Homo sapiens Podocalyxin (PODXL) (entries 1 to 251 of 753)

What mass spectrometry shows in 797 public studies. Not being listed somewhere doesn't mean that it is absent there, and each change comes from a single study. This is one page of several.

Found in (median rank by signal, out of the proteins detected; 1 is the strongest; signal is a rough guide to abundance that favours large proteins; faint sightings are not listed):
- KURAMOCHI cells | no. 120 of 5100 (1 study)
- kidney organoids | no. 130 of 3800 (2 studies, 48 to 220)
- iPSC-derived cardiomyocyte differentiation culture | no. 200 of 4400 (1 study)
- EA.hy926 cells | no. 270 of 7900 (2 studies, 180 to 370)
- LX-2 cells | no. 270 of 7300 (2 studies, 85 to 450)
- glomeruli | no. 97 of 790 (5 studies, 14 to 300)
- glomerulus | no. 150 of 1600 (6 studies, 8 to 320)
- hESC-derived organoids | no. 340 of 7200 (1 study)
- PEO1 cells | no. 340 of 6300 (1 study)
- induced hepatocytes | no. 360 of 5900 (1 study)
- induced pluripotent stem cells | no. 440 of 6700 (19 studies, middle half 300 to 560)
- endothelial colony forming cells | no. 520 of 8300 (1 study)
- lung microvascular endothelial cells | no. 390 of 4600 (1 study)
- MFM223 and MDA-MB-231 cells | no. 490 of 6900 (1 study)
- ChiPS4 cells | no. 370 of 3900 (1 study)
- lung endothelial cells | no. 560 of 8500 (1 study)
- OVSAHO cells | no. 430 of 5000 (1 study)
- kidney endothelial cells | no. 610 of 8500 (1 study)
- embryo | no. 230 of 1200 (1 study)
- embryonic stem cells | no. 570 of 7100 (6 studies, 77 to 800)
- breast milk | no. 110 of 270 (2 studies, 17 to 210)
- urine | no. 250 of 1300 (10 studies, middle half 210 to 330)
- hepatic progenitor cells | no. 400 of 3400 (1 study)
- PSN1 cells | no. 680 of 8900 (1 study)
- cardiac endothelial cells | no. 680 of 8400 (1 study)
- EGI-1 cells | no. 580 of 5800 (1 study)
- trophoblast stem cells | no. 560 of 5200 (2 studies, 240 to 880)
- brain endothelial cells | no. 730 of 8500 (1 study)
- maternal-fetal contact region | no. 280 of 1200 (1 study)
- NT2 cells | no. 650 of 6100 (2 studies, 420 to 890)
- choroid plexus organoids | no. 670 of 6300 (1 study)
- pluripotent stem cells | no. 650 of 5600 (1 study)
- neural stem cells | no. 790 of 8400 (2 studies, 610 to 980)
- iPS cells | no. 510 of 3400 (5 studies, 330 to 1300)
- tear fluid | no. 430 of 2400 (5 studies, 290 to 2100)
- iPSC-derived midbrain progenitor cells | no. 730 of 6700 (1 study)
- embryoid bodies | no. 790 of 7200 (1 study)
- SK-N-SH cells (Homo sapiens with West Nile virus) | no. 540 of 3200 (1 study)
- CaOV3 cells | no. 680 of 5000 (1 study)
- lung alveoli | no. 400 of 1700 (1 study)
- hCMEC/D3 cells | no. 720 of 5500 (2 studies, 480 to 960)
- iPSC-derived cardiac cells | no. 800 of 6800 (1 study)
- H9 embryonic stem cells | no. 660 of 4600 (1 study)
- amniotic fluid | no. 420 of 1700 (2 studies, 410 to 420)
- SK-N-SH cells (Homo sapiens with Japanese encephalitis virus) | no. 570 of 3200 (1 study)
- liver endothelial cells | no. 930 of 8400 (1 study)
- AGS cells | no. 740 of 5300 (3 studies, 720 to 860)
- blood outgrowth endothelial cells | no. 940 of 8300 (1 study)
- HUVEC | no. 850 of 6500 (5 studies, 460 to 1700)
- umbilical vein endothelial cells | no. 790 of 5600 (4 studies, 640 to 1400)
- Hs 766T cells | no. 540 of 2400 (2 studies, 510 to 570)
- KGN cells | no. 730 of 4200 (2 studies, 560 to 890)
- aortic endothelial cells | no. 890 of 6100 (2 studies, 840 to 930)
- fibroblasts | no. 780 of 4700 (4 studies, 480 to 1300)
- sweat | no. 350 of 920 (2 studies, 340 to 350)
- 1411H cells | no. 540 of 2100 (1 study)
- LPS141 cells | no. 980 of 6600 (1 study)
- 1321N1 cells | no. 1300 of 11000 (1 study)
- HCT-15 cells | no. 930 of 5900 (2 studies, 820 to 1000)
- SK-OV-3 cells | no. 850 of 4800 (3 studies, 590 to 1000)
- myotubes | no. 860 of 4800 (1 study)
- SK-N-SH cells | no. 710 of 3300 (1 study)
- thoracic aorta | no. 1000 of 6800 (1 study)
- trophectoderm-like cells | no. 1200 of 8600 (1 study)
- stem cell-derived cerebral organoids | no. 940 of 5600 (1 study)
- blood plasma | no. 390 of 930 (5 studies, 310 to 650)
- NT2-D1 cells | no. 880 of 4800 (1 study)
- LN-229 cells | no. 560 of 2000 (2 studies, 220 to 910)
- synovial fibroblasts | no. 600 of 2200 (1 study)
- patient-derived glioblastoma cells | no. 820 of 4100 (1 study)
- uterine fluid | no. 640 of 2400 (1 study)
- dermal microvascular endothelial cells | no. 1100 of 6700 (2 studies, 1000 to 1100)
- stem cell-derived cardiomyocyte aggregates | no. 830 of 4000 (1 study)
- ReN-derived astrocytes | no. 640 of 2300 (1 study)
- aortic valve | no. 820 of 3800 (1 study)
- nasal secretions | no. 500 of 1400 (1 study)
- kidney | no. 760 of 3200 (7 studies, 200 to 2600)
- 2102Ep cells | no. 770 of 3200 (1 study)
- MIA PaCa-2 cells | no. 980 of 5200 (12 studies, middle half 460 to 1300)
- brain microvascular endothelial cells | no. 970 of 4900 (5 studies, 310 to 1100)
- dermal fibroblasts | no. 1000 of 5400 (8 studies, middle half 530 to 1500)
- sputum | no. 440 of 960 (1 study)
- temporal artery | no. 930 of 4200 (1 study)
- skin fibroblasts | no. 960 of 4400 (7 studies, 720 to 2800)
- Merkel cell carcinoma xenograft tumor (Homo sapiens with Mus musculus) | no. 1500 of 11000 (1 study)
- diffuse intrinsic pontine glioma cells | no. 900 of 3800 (1 study)
- germinal vesicle oocytes | no. 1100 of 6000 (1 study)
- pancreatic cancer cells | no. 1200 of 7000 (2 studies, 780 to 1700)
- ECRF24 cells | no. 860 of 3300 (1 study)
- PC-3 cells | no. 1100 of 5800 (10 studies, middle half 800 to 1300)
- hTERT RPE-1 cells | no. 1300 of 7800 (2 studies, 1100 to 1600)
- SKOV3-IP1 cells | no. 1200 of 6300 (1 study)
- iPSC-derived astrocytes | no. 1300 of 6900 (3 studies, 710 to 4800)
- liver sinusoidal endothelial cells | no. 1300 of 6800 (1 study)
- mammary xenograft tumor (Homo sapiens with Mus musculus) | no. 1400 of 8100 (1 study)
- triple-negative breast cancer cells | no. 730 of 2300 (1 study)
- neural progenitor cells | no. 1100 of 4700 (4 studies, 380 to 1400)
- 2-cell embryo | no. 1200 of 6100 (1 study)
- dermal lymphatic endothelial cells | no. 1100 of 4600 (1 study)
- placenta barrier model | no. 1300 of 7000 (1 study)
- saliva | no. 460 of 840 (2 studies, 410 to 520)
- HT-29 cells | no. 1500 of 8300 (4 studies, 700 to 2400)
- SW1990 cells | no. 1400 of 7000 (1 study)
- coronary artery endothelial cells | no. 1100 of 4700 (3 studies, 510 to 1500)
- LM2 cells | no. 1400 of 7400 (1 study)
- MDA-MB-435 cells | no. 740 of 2000 (1 study)
- BLM cells | no. 1400 of 7700 (1 study)
- HPAC cells | no. 810 of 2400 (3 studies, 540 to 1500)
- IGROV1 cells | no. 1200 of 5200 (1 study)
- lung | no. 1300 of 5800 (5 studies, 710 to 5200)
- medulloblastoma tumor | no. 1500 of 8300 (1 study)
- MDA-MB-231-LM2 cells | no. 1200 of 5600 (1 study)
- MDA-MB-231 cells | no. 1100 of 4100 (35 studies, middle half 870 to 1800)
- endometrium | no. 1100 of 4000 (1 study)
- OVCAR-3 cells | no. 1600 of 8700 (2 studies, 1500 to 1700)
- NCI-H660 cells | no. 1700 of 9500 (1 study)
- HT-1080 cells | no. 1300 of 5000 (5 studies, 490 to 2500)
- U251 cells | no. 1500 of 6600 (2 studies, 380 to 2500)
- iPSC-derived neurons | no. 1500 of 6600 (3 studies, 450 to 4300)
- HEK293 Flp-In cells | no. 1700 of 8400 (1 study)
- ARPE-19 cells | no. 1500 of 6600 (2 studies, 830 to 2100)
- cerebral organoids | no. 1400 of 6100 (7 studies, 400 to 3600)
- glioma stem cells | no. 1500 of 7000 (3 studies, 670 to 2200)
- adipose-derived stem cells | no. 1000 of 3100 (1 study)
- iPSC-derived astrocytes (Homo sapiens with JC polyomavirus) | no. 1600 of 7600 (1 study)
- soleus muscle | no. 1300 of 4700 (2 studies, 880 to 1700)
- SW480 cells | no. 1600 of 7400 (6 studies, 690 to 4000)
- Panc-1 cells | no. 1600 of 7200 (4 studies, 1300 to 2100)
- prostate cancer cells | no. 1900 of 9600 (1 study)
- glioblastoma cells | no. 1600 of 6800 (4 studies, 1200 to 2300)
- NIH:OVCAR-3 cells | no. 1400 of 4900 (1 study)
- Ishikawa cells | no. 1400 of 5400 (2 studies, 1100 to 1800)
- KM12SM cells | no. 1600 of 6700 (1 study)
- hepatocyte-like cells | no. 1100 of 3300 (1 study)
- bronchoalveolar lavage fluid | no. 760 of 1400 (2 studies, 600 to 910)
- ERα-CALUX cells | no. 1400 of 4700 (1 study)
- ovarian tumor | no. 1700 of 7300 (3 studies, 1300 to 1800)
- interventricular septum | no. 1500 of 5400 (1 study)
- heart | no. 1100 of 3100 (4 studies, 720 to 1800)
- BxPC-3 cells | no. 990 of 2400 (1 study)
- alveoli | no. 770 of 1400 (1 study)
- kidney cortex | no. 1400 of 4600 (2 studies, 860 to 2000)
- heart left ventricle | no. 1600 of 5500 (3 studies, 1100 to 2100)
- HAP1 cells | no. 1800 of 7100 (10 studies, middle half 1300 to 2200)
- aortic smooth muscle cells | no. 1600 of 5300 (1 study)
- LGG275 astrocytoma cells | no. 1600 of 5300 (1 study)
- HMEC-1 cells | no. 1200 of 3300 (1 study)
- U2OS cells | no. 1500 of 5000 (19 studies, middle half 1300 to 2400)
- AMO-1 cells | no. 1600 of 5300 (1 study)
- HaCaT cells (Homo sapiens with Human alphaherpesvirus 1) | no. 1700 of 5800 (1 study)
- MKL-1 cells (Homo sapiens with Merkel cell polyomavirus) | no. 1400 of 3900 (1 study)
- exocrine pancreas | no. 1700 of 5800 (2 studies, 1300 to 2200)
- RCC4 cells | no. 1800 of 6300 (1 study)
- Flp-In T-REx 293 cells | no. 2100 of 8300 (1 study)
- visceral adipose tissue | no. 900 of 1600 (1 study)
- retinal pigment epithelium | no. 1900 of 7100 (1 study)
- oocytes | no. 1000 of 1900 (1 study)
- myoblasts | no. 1300 of 3400 (1 study)
- neuroepithelial stem cells | no. 1300 of 3200 (1 study)
- NCI-H1975 cells | no. 2100 of 7900 (1 study)
- LS174T cells | no. 1600 of 4700 (2 studies, 1100 to 2000)
- HaCaT cells | no. 2000 of 7100 (4 studies, 1600 to 2800)
- pancreatic cancer cell lines | no. 1400 of 3500 (1 study)
- Capan-2 cells | no. 1200 of 2400 (3 studies, 760 to 1400)
- SCC-25 cells | no. 1400 of 3300 (1 study)
- myoblasts (Homo sapiens with Zika virus) | no. 1400 of 3300 (1 study)
- cancer cell lines | no. 2000 of 6600 (1 study)
- gastric cancer cell lines | no. 2100 of 7500 (1 study)
- left ventricle | no. 1700 of 5000 (5 studies, 1400 to 3200)
- PL45 cells | no. 1200 of 2500 (1 study)
- H226 cells | no. 1400 of 3100 (1 study)
- low-grade serous ovarian carcinoma cell lines | no. 1800 of 5500 (1 study)
- SNU-C5 cells (Homo sapiens with Escherichia coli) | no. 2400 of 9100 (1 study)
- iPSC-derived retinal pigment epithelium | no. 2200 of 7600 (1 study)
- metastatic pancreatic ductal adenocarcinoma tumor | no. 2100 of 7000 (1 study)
- pancreatic islets | no. 1700 of 4700 (3 studies, 1700 to 2800)
- SNU-C5 cells | no. 2200 of 8000 (1 study)
- left atrium | no. 1800 of 5300 (1 study)
- LS1034 cells | no. 2200 of 7900 (1 study)
- blastocyst | no. 1900 of 5800 (1 study)
- MCF7 cells | no. 1900 of 5900 (19 studies, middle half 1300 to 3200)
- ES-2 cells | no. 1800 of 4800 (1 study)
- bile duct | no. 1700 of 4600 (1 study)
- MD55A3 cells | no. 2200 of 7700 (1 study)
- nasal mucosa | no. 1600 of 4000 (1 study)
- brainstem | no. 1600 of 4000 (1 study)
- SU.86.86 cells | no. 2300 of 7900 (1 study)
- 22Rv1 cells | no. 1900 of 5200 (5 studies, 1700 to 3200)
- NCI-H292 cells | no. 2000 of 6000 (1 study)
- RD cells | no. 2300 of 7700 (2 studies, 1800 to 2900)
- T24 cells | no. 2000 of 5700 (3 studies, 1200 to 2600)
- liver metastasis | no. 2200 of 7000 (1 study)
- HSMM-C3 cells | no. 1700 of 4100 (1 study)
- iPSC-derived cardioids | no. 1800 of 4600 (1 study)
- DLD-1 cells | no. 1700 of 4200 (8 studies, middle half 1400 to 1900)
- LS180 cells | no. 2800 of 11000 (1 study)
- OVCAR-8 cells | no. 2100 of 6000 (3 studies, 350 to 2600)
- KM12C cells | no. 2200 of 6800 (1 study)
- HLE-B3 cells | no. 1800 of 4600 (1 study)
- occipital artery | no. 1800 of 4200 (1 study)
- WI-38 cells | no. 1400 of 2500 (1 study)
- HSC-6 cells | no. 1600 of 3200 (1 study)
- HCT116 cells | no. 2100 of 6000 (23 studies, middle half 1800 to 2700)
- HFF-1 cells (Homo sapiens with Human betaherpesvirus 5) | no. 2000 of 5100 (1 study)
- T-REx-293 cells | no. 2400 of 7100 (2 studies, 1500 to 3200)
- DAOY cells | no. 2200 of 5900 (2 studies, 1200 to 3100)
- iPSC-derived cardiomyocytes | no. 2300 of 6200 (5 studies, 200 to 4000)
- placental villi (Homo sapiens with Zika virus) | no. 1600 of 3200 (1 study)
- carotid atherosclerotic plaque | no. 1900 of 4400 (1 study)
- pancreatic stellate cells | no. 1900 of 4200 (1 study)
- kidney tubulointerstitium | no. 2400 of 6800 (1 study)
- giant cell tumor of bone cells | no. 2400 of 7000 (1 study)
- cardiac organoids | no. 2400 of 6600 (1 study)
- placental villi | no. 1700 of 3200 (1 study)
- meibomian gland carcinoma cells | no. 1800 of 3800 (1 study)
- cardiac fibroblasts | no. 1800 of 3900 (1 study)
- carotid artery | no. 1400 of 2200 (1 study)
- HEK293 cells | no. 2500 of 6900 (31 studies, middle half 1900 to 3300)
- myocardium | no. 1600 of 2800 (1 study)
- OPM-2 cells | no. 2700 of 8100 (1 study)
- coronary artery smooth muscle cells | no. 1800 of 3800 (1 study)
- LNCaP cells | no. 2400 of 6300 (4 studies, 1100 to 3100)
- foreskin fibroblasts | no. 2600 of 7200 (1 study)
- induced neurons | no. 2300 of 6100 (3 studies, 560 to 2800)
- HEL cells | no. 2200 of 5500 (1 study)
- left ventricle myocardium | no. 1600 of 2700 (1 study)
- KBM-7 cells | no. 2600 of 7500 (1 study)
- colon organoids | no. 2500 of 6800 (1 study)
- endothelial cells | no. 2000 of 4300 (1 study)
- SiHa cells (Homo sapiens with Human papillomavirus type 16) | no. 1900 of 3900 (1 study)
- temporal cortex | no. 2000 of 4300 (1 study)
- COR-L24 cells | no. 2800 of 8500 (1 study)
- H4 neuroglioma cells | no. 1800 of 3500 (1 study)
- medulloblastoma | no. 2700 of 7700 (2 studies, 1500 to 3900)
- intestine | no. 1400 of 2200 (1 study)
- thyroid gland | no. 2000 of 4100 (2 studies, 1700 to 2300)
- tumor | no. 2400 of 6200 (1 study)
- Caco-2 cells (Homo sapiens with Severe acute respiratory syndrome coronavirus 2) | no. 2200 of 5200 (3 studies, 540 to 2400)
- K029A cells | no. 2500 of 6300 (1 study)
- adrenal gland | no. 2600 of 6900 (2 studies, 2200 to 3000)
- meninges | no. 1600 of 2800 (2 studies, 1400 to 1800)
- pancreas | no. 2300 of 5500 (2 studies, 1900 to 2700)
- AsPC-1 cells | no. 1600 of 2500 (1 study)
- SK-N-SH cells (Homo sapiens with Severe acute respiratory syndrome coronavirus 2) | no. 2100 of 4600 (1 study)
- SH-SY5Y cells | no. 2700 of 7500 (9 studies, middle half 2600 to 3200)
- cultured cancer cells | no. 2900 of 8300 (1 study)
- telencephalic organoids | no. 2400 of 5900 (1 study)
- MelJuso cells | no. 1900 of 3400 (1 study)
- U1 cells (Homo sapiens with Human immunodeficiency virus 1) | no. 2600 of 6400 (1 study)
- olfactory mucosa | no. 1900 of 3300 (1 study)
- A549 cells | no. 2600 of 6400 (18 studies, middle half 2100 to 3000)